## DCUN1D1, DCN1-like protein 1, Gallus gallus

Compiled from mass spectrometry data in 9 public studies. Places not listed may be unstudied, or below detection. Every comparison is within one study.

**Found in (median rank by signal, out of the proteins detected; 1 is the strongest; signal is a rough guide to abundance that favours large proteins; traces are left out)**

• egg tooth; rank 860 of 1400 (1 study)
• upper beak epithelium; rank 980 of 1500 (1 study)
• DF-1 cells (Gallus gallus with Infectious bursal disease virus); rank 1700 of 2900 (1 study)
• DF-1 cells; rank 1800 of 2800 (1 study)
• brain; rank 2900 of 6300 (1 study)
• bursa of Fabricius (Gallus gallus with Reticuloendotheliosis virus); rank 2700 of 5600 (1 study)
• DT40 cells; rank 2700 of 5100 (2 studies, 2400 to 2900)
• midbrain; rank 2900 of 5800 (1 study)
• liver; rank 3200 of 5300 (1 study)

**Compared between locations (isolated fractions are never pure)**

• Gallus gallus embryo cells; migrasomes (collagen) vs cell body: 1.7-fold lower (n=3)
• Gallus gallus embryo cells; migrasomes (trypsin) vs cell body: 1.8-fold lower (n=2)